## Pseudomonas aeruginosa PPM-type phosphatase domain-containing protein (PA0469)

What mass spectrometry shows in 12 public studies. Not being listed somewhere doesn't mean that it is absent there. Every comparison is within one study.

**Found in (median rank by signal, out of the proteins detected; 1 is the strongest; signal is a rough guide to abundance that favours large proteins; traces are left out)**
• cultured cells — rank 900 of 3100 (8 studies, middle half 500 to 1200)
• cultured cells (Pseudomonas aeruginosa with Pseudomonas phage phiKZ) — rank 970 of 3000 (2 studies, 660 to 1300)
• cultured cells (Pseudomonas aeruginosa with Pseudomonas phage WCHPA-P1) — rank 1700 of 3400 (1 study)

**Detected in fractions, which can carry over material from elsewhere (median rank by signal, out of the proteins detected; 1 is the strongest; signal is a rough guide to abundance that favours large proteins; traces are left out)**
• cultured cells, cell surface — rank 230 of 930 (1 study)

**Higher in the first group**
• hydrogen peroxide (2 h) vs untreated 2 h control [Pseudomonas aeruginosa clinical isolate LESB58 grown in cation-adjusted Mueller-Hinton broth]: 1.6-fold (n=4)

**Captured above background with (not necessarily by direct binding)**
• heme probe IW02 vs DMSO [probe-labelled, biotin-enriched proteins from Pseudomonas aeruginosa PAO1 cells]: 2.1-fold (n=4)